Gallus gallus KNL1 – scaffold 1 isoform X1

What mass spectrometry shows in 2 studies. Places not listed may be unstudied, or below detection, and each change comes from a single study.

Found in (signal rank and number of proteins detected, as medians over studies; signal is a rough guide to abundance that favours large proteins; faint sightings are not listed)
- DT40 cells  no. 2100 of 4100 (1 study)
- bursa of Fabricius (Gallus gallus with Reticuloendotheliosis virus)  no. 3000 of 5600 (1 study)

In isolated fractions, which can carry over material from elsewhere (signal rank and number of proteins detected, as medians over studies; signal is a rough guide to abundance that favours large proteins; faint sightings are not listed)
- DT40 cells, chromatin  no. 660 of 4200 (1 study)